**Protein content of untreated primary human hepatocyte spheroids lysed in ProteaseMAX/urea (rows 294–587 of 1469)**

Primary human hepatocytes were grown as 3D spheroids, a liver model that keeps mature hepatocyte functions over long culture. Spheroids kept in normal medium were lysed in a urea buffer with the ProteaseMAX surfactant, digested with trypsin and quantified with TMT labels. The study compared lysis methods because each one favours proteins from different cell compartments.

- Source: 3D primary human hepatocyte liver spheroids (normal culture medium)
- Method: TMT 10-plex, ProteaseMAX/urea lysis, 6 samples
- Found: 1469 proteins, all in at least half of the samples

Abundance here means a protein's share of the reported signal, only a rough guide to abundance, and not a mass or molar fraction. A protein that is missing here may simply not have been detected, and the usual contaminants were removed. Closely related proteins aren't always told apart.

294. SND1: 0.094%
295. PON3: 0.094%
296. PDHA1: 0.093%
297. AKR1A1: 0.093%
298. AKR7A3: 0.093%
299. RPL7A: 0.093%
300. UGT2B10: 0.093%
301. MGST1: 0.092%
302. MDH1: 0.092%
303. TLN1: 0.092%
304. GSTO1: 0.092%
305. RPN2: 0.092%
306. ENTPD5: 0.092%
307. COX6C: 0.092%
308. MAT1A: 0.092%
309. EIF4A1: 0.091%
310. NCL: 0.091%
311. CCT6A: 0.091%
312. CTSB: 0.091%
313. DLST: 0.09%
314. APOC1: 0.09%
315. SULT1A1: 0.09%
316. CES2: 0.09%
317. TMT1B: 0.089%
318. RBP4: 0.089%
319. TAGLN2: 0.089%
320. AGL: 0.089%
321. C3: 0.089%
322. UGT1A9: 0.089%
323. LMAN1: 0.088%
324. RPLP0: 0.088%
325. PYGL: 0.088%
326. GCDH: 0.087%
327. STOML2: 0.087%
328. SHMT1: 0.086%
329. ERP29: 0.085%
330. ACY1: 0.085%
331. YWHAG: 0.085%
332. AKR1C2: 0.085%
333. ANXA7: 0.085%
334. NSDHL: 0.085%
335. EIF5A: 0.084%
336. PLIN2: 0.083%
337. ACAD11: 0.083%
338. ERGIC1: 0.083%
339. GPI: 0.083%
340. PPA2: 0.083%
341. RPL23: 0.083%
342. LAP3: 0.082%
343. ANPEP: 0.082%
344. RDH11: 0.082%
345. STOM: 0.082%
346. TMED10: 0.081%
347. ECHDC3: 0.081%
348. PCBP1: 0.081%
349. ATP1B1: 0.081%
350. TKFC: 0.08%
351. CCT2: 0.08%
352. SCCPDH: 0.08%
353. CFL1: 0.08%
354. ERLIN1: 0.08%
355. LRRC59: 0.079%
356. DBT: 0.079%
357. CPT1A: 0.079%
358. CCT4: 0.079%
359. COX5B: 0.079%
360. LGALS4: 0.078%
361. PARK7: 0.078%
362. PCCA: 0.078%
363. RPLP2: 0.077%
364. ALDOA: 0.077%
365. DYNC1H1: 0.077%
366. FMO5: 0.076%
367. HIBADH: 0.076%
368. GOT1: 0.076%
369. MVP: 0.076%
370. ERLIN2: 0.075%
371. FBP1: 0.075%
372. STT3A: 0.075%
373. PSAP: 0.074%
374. LGALS1: 0.074%
375. ACSS3: 0.073%
376. VDAC3: 0.073%
377. FAHD2A: 0.073%
378. RPS13: 0.073%
379. DHCR24: 0.073%
380. RPS5: 0.073%
381. RPL6: 0.072%
382. AFG3L2: 0.072%
383. ACOX2: 0.072%
384. AK2: 0.071%
385. COMT: 0.071%
386. DECR2: 0.071%
387. LASP1: 0.071%
388. RPS18: 0.071%
389. CALM3: 0.071%
390. NDUFA4: 0.07%
391. AGMAT: 0.07%
392. SOD1: 0.069%
393. GFPT1: 0.069%
394. RIDA: 0.068%
395. MLEC: 0.068%
396. RACK1: 0.068%
397. EEF1D: 0.068%
398. GBE1: 0.068%
399. RPL12: 0.068%
400. UGT1A4: 0.068%
401. USO1: 0.067%
402. RPL9: 0.067%
403. HDLBP: 0.067%
404. LSS: 0.067%
405. EPHX2: 0.067%
406. ATAD3A: 0.066%
407. MT-CO2: 0.066%
408. ATP5ME: 0.066%
409. SEC31A: 0.066%
410. ARF4: 0.066%
411. RAB7A: 0.066%
412. PRDX5: 0.065%
413. UBA1: 0.065%
414. SPCS2: 0.065%
415. RPL5: 0.065%
416. RPL11: 0.065%
417. SUCLA2: 0.064%
418. PCCB: 0.064%
419. MYO1C: 0.064%
420. TXN: 0.064%
421. CYP2D6: 0.064%
422. PRDX4: 0.064%
423. ACTN1: 0.064%
424. CYP1A2: 0.063%
425. REEP5: 0.063%
426. TXNDC5: 0.062%
427. PAPSS2: 0.062%
428. RPL21: 0.062%
429. H2BC18: 0.062%
430. NDUFAB1: 0.061%
431. IVD: 0.06%
432. UQCRFS1: 0.06%
433. DDX3X: 0.06%
434. SCARB2: 0.06%
435. VAPB: 0.06%
436. EEF1B2: 0.06%
437. TMED9: 0.06%
438. HSD17B6: 0.06%
439. ALDH8A1: 0.06%
440. LDHD: 0.059%
441. RPL17: 0.059%
442. AHCY: 0.059%
443. RETSAT: 0.059%
444. ESYT1: 0.058%
445. IARS2: 0.058%
446. ECI1: 0.058%
447. CAP1: 0.058%
448. RAB11A: 0.058%
449. TOMM70: 0.058%
450. PCYOX1: 0.058%
451. ASL: 0.058%
452. HTATIP2: 0.057%
453. RPS19: 0.057%
454. CYCS: 0.057%
455. ST6GAL1: 0.057%
456. H3-3A: 0.057%
457. MCCC1: 0.057%
458. PAH: 0.057%
459. NAMPT: 0.056%
460. ASGR1: 0.056%
461. SLC25A10: 0.056%
462. SAR1B: 0.056%
463. XRCC5: 0.056%
464. ASPH: 0.056%
465. FAH: 0.055%
466. RPL24: 0.055%
467. TUBB2A: 0.055%
468. RPSA: 0.055%
469. FDPS: 0.054%
470. COPA: 0.054%
471. TALDO1: 0.053%
472. RPS16: 0.053%
473. RPL10: 0.053%
474. SEC22B: 0.053%
475. RPS8: 0.053%
476. NDUFS3: 0.053%
477. PPIF: 0.053%
478. APOA2: 0.053%
479. DHTKD1: 0.053%
480. SELENBP1: 0.052%
481. CTNND1: 0.052%
482. PDCD6IP: 0.052%
483. S100A10: 0.052%
484. SEC23A: 0.052%
485. PECR: 0.051%
486. RPS25: 0.051%
487. APOL2: 0.051%
488. NDUFA9: 0.051%
489. SEC61A1: 0.051%
490. CNDP2: 0.051%
491. STBD1: 0.051%
492. HMGB1: 0.051%
493. BPHL: 0.05%
494. ADH1C: 0.05%
495. PBLD: 0.049%
496. CYC1: 0.049%
497. CMBL: 0.049%
498. AGXT2: 0.049%
499. GALK1: 0.048%
500. EIF4G1: 0.048%
501. NIT2: 0.048%
502. RAB14: 0.048%
503. OCIAD1: 0.047%
504. GALNT2: 0.047%
505. VAPA: 0.047%
506. RAP1B: 0.047%
507. YWHAE: 0.047%
508. APRT: 0.047%
509. LRP1: 0.047%
510. COPB1: 0.047%
511. PGAM1: 0.047%
512. ANXA1: 0.047%
513. SPRYD4: 0.047%
514. DNAJC3: 0.047%
515. ERP44: 0.047%
516. AOX1: 0.046%
517. RPL13A: 0.046%
518. PSMD1: 0.046%
519. ESD: 0.046%
520. RPS6: 0.046%
521. HSD17B8: 0.046%
522. LETM1: 0.045%
523. SAA4: 0.045%
524. C1QBP: 0.045%
525. ADH5: 0.045%
526. RPL28: 0.045%
527. SORD: 0.044%
528. MOGS: 0.044%
529. HNRNPC: 0.044%
530. FAM162A: 0.044%
531. XRCC6: 0.044%
532. MYL12B: 0.044%
533. VCL: 0.044%
534. MPC2: 0.044%
535. RPL31: 0.043%
536. RAC1: 0.043%
537. PRKDC: 0.043%
538. EPRS1: 0.043%
539. BCKDHA: 0.042%
540. CYB5A: 0.042%
541. MTCH2: 0.042%
542. H2AC20: 0.042%
543. GNAI2: 0.042%
544. MLYCD: 0.042%
545. RPS15A: 0.042%
546. SSR1: 0.042%
547. RPL19: 0.042%
548. PON1: 0.041%
549. VARS1: 0.041%
550. CMPK1: 0.041%
551. UGT1A1: 0.041%
552. ACSM2A: 0.041%
553. GSTZ1: 0.041%
554. HSD17B11: 0.04%
555. PGRMC2: 0.04%
556. VIL1: 0.04%
557. CBR4: 0.04%
558. SLC25A15: 0.04%
559. ACAD9: 0.04%
560. SAMM50: 0.04%
561. PDLIM1: 0.04%
562. PCK1: 0.04%
563. NOMO2: 0.039%
564. LACTB: 0.039%
565. RPL10A: 0.039%
566. ACSM5: 0.039%
567. SRPRB: 0.039%
568. RTN4: 0.039%
569. CTNNA1: 0.039%
570. PSMD13: 0.039%
571. ACLY: 0.039%
572. PGD: 0.039%
573. HNRNPA1: 0.039%
574. RPS23: 0.039%
575. RPL13: 0.039%
576. DDX5: 0.039%
577. COPG1: 0.039%
578. PSMD11: 0.039%
579. SFPQ: 0.038%
580. HACL1: 0.038%
581. UQCRQ: 0.038%
582. CPNE3: 0.038%
583. HKDC1: 0.038%
584. PDIA5: 0.038%
585. ACO1: 0.038%
586. RARS1: 0.038%
587. NDUFA10: 0.038%